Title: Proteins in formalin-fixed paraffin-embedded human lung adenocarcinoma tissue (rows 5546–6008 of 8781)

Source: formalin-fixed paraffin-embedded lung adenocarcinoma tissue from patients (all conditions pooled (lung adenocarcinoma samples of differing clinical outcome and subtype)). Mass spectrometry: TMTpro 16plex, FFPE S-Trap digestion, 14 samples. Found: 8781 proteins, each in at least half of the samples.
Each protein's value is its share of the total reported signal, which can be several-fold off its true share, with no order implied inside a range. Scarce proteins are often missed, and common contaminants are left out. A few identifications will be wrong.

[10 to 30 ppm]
ABCA2; ABHD17B; ACBD6; ADAMTSL4; ADARB1; ADGRF5; AFG2B; AKT1S1; ALG13.
ALKBH4; ALKBH6; ALS2; AMACR; AMFR; ANAPC2; ANAPC4; ANAPC5; ANKRD54.
AP5M1; APOBEC3B; APOC2; AQP5; ARB2A; ARHGAP21; ARHGAP31; ARHGEF40; ARIH2.
ARL15; ARSB; ATG2A; ATP11B; ATP2B4; ATP6V1B1; ATP6V1G2; BAK1; BECN1.
BIRC2; BLOC1S4; BOLA3; BRAP; BRMS1; CACTIN; CADM3; CAPN13; CAV2.
CCN2; CCN5; CCNK; CCNT1; CCNY; CD180; CD5; CDC34; CDH3.
CDK12; CDK19; CEP41; CGAS; CHD1; CHL1; CIAO2B; CIC; CLK3.
CNOT11; CNOT4; COA7; COL11A1; COQ10B; COX7C; CPN1; CPSF4; CRACR2A.
CREB1; CRISP3; CRP; CRYBG3; CWC25; CXADR; CXXC1; CYBRD1; CYP4F3.
CYTH1; DAB2IP; DDA1; DDX19A; DENND11; DFFA; DGAT1; DHX35; DNAJA4.
DNAJC12; DNAJC16; DNMT3A; DPP8; DPY30; EGFL7; EIF4ENIF1; ENPP1; EPB41L1.
EPN2; ERAL1; ESS2; EXT2; F11; FADD; FAM169A; FAM83G; FAR1.
FAS; FBP2; FBXO7; FCRL5; FDXR; FGD2; FGFR1OP2; FOSL2; FURIN.
GALNT11; GALNT12; GALNT5; GAMT; GBP6; GFER; GFPT2; GIGYF1; GLS.
GNG10; GOLT1B; GORAB; GP1BB; GPALPP1; GPATCH1; GPRC5C; GSDMB; GSN.
GSTA2; GTPBP3; GUCY1A1; H2BC18; HAAO; HBQ1; HDDC2; HELZ; HEMK2.
HIRA; HLA-DMA; HLA-DRB1; HMCN1; HPR; HPS5; HSPA12B; HSPB6; HYCC1.
IER3IP1; IFNGR1; IGF1R; IGFBP4; IGHV1-46; IGHV2-70; IGHV2-70D; IGHV3-15; IGHV3-72.
IGKV2-29; IGLV2-11; IGLV2-18; IGLV9-49; INPP5K; INTS14; INTS15; IRAK1; IRF6.
ISCA1; ISG20L2; ITGA11; ITGA4; ITPKA; JAGN1; KATNB1; KDM5A; KDM5C.
KIAA0930; KIAA1143; KIAA1671; KIF1B; KIFAP3; KIN; KLK10; L1CAM; LENG1.
LENG9; LEO1; LETMD1; LGALSL; LIMS2; LIPE; LIX1L; LMBRD2; LONP2.
LOXL1; LOXL4; LRRC15; LRRC8A; LRRC8E; LRRFIP2; LRRK2; LYRM2; MAB21L4.
MACROD1; MAGI3; MALT1; MAP1LC3B; MAP3K6; MATN1; MATN2; MB; MBTPS1.
MCUR1; MED18; MED6; MED8; MEST; METTL18; MICU2; MIS12; MKRN2.
MMRN1; MPZL1; MRGBP; MRPL33; MT-ND5; MTFP1; MTFR1L; MTHFS; MTMR2.
MTSS1; MYH14; MYO19; NARF; NCAPG; NCF1C; NDE1; NDRG4; NDUFA3.
NECTIN4; NFRKB; NFXL1; NHEJ1; NKAP; NKIRAS2; NOM1; NOP10; NRCAM.
NSA2; NSL1; NSRP1; NSUN4; NTM; NUDT12; NUDT15; NUMA1; NUMBL.
NUP42; NXT2; NYNRIN; OBSL1; ORC2; ORC4; P4HTM; PARD6B; PARG.
PATJ; PBK; PCP4; PCSK2; PDK2; PDRG1; PDSS2; PDZD11; PEX16.
PGGHG; PGS1; PHAF1; PHF1; PHF2; PHYHIPL; PICK1; PIGU; PIP5K1A.
PISD; PLEKHB1; PLPP2; PLSCR4; PMF1; PMP2; POLR1F; POLR2J; POLR2L.
POMK; POSTN; PPP1R12A; PPP1R13B; PPP1R14B; PRAM1; PRKAB2; PRKAG2; PRKAR1B.
PROM1; PRR36; PRSS8; PRTFDC1; PRUNE2; PRXL2B; PSD3; PSD4; PSTPIP2.
PTP4A1; PTPN7; PXK; PXMP4; PYGO2; RANBP6; RAP1GDS1; RARRES1; RASA3.
RASAL1; RBM33; RBMS2; RCCD1; REEP3; RHBDF1; RHOF; RIPK2; RIPK3.
RMDN2; RNF13; RNF2; RNGTT; RPAIN; RPP25L; RPUSD4; RREB1; RUFY3.
RWDD4; SARDH; SBF2; SCEL; SDC1; SDHAF4; SELENOM; SEMA4A; SEMA4C.
SFXN5; SGCD; SGTB; SH3GL2; SH3PXD2A; SHKBP1; SIDT2; SIGMAR1; SIN3B.
SLC12A4; SLC15A4; SLC30A1; SLC30A5; SLC35F6; SLC39A14; SLC44A1; SLC7A5; SLX9.
SNIP1; SNUPN; SNX13; SP110; SP3; SPG11; SPI1; SPIN1; SPNS1.
SPPL2A; SSU72; ST6GALNAC1; STAP2; STARD3NL; STARD7; STAT5A; STAT5B; STRADA.
SULT1A3; SYF2; SYNJ2; SYT7; TAF10; TARBP1; TBC1D10C; TBC1D4; TCAF2.
TCEAL4; TECPR1; TESC; THADA; THEM4; THSD4; TMC6; TMEM115; TMEM135.
TMEM168; TMEM177; TMEM68; TNC; TNFSF13B; TNIP1; TOMM40L; TOP3B; TPD52L1.
TPRG1L; TRAF2; TRAPPC13; TRAPPC2; TRIM65; TRIQK; TRMU; TSPAN14; TSPAN15.
TSSC4; TTC5; TTC7A; TTC7B; TUSC2; TUSC3; TXN2; TXNDC11; TYW5.
UACA; UBAC2; UBE2S; UBL3; UCK2; UHRF2; USF1; USP32; VAMP4.
VASN; VAT1L; VEZT; VNN1; VPS13D; VPS72; VSIR; WASHC2C; WBP4.
WDR45; WDR54; WDR6; WLS; XPO6; YPEL5; YRDC; ZBTB4; ZBTB7B.
ZFP91; ZFYVE21; ZMAT2; ZNF384.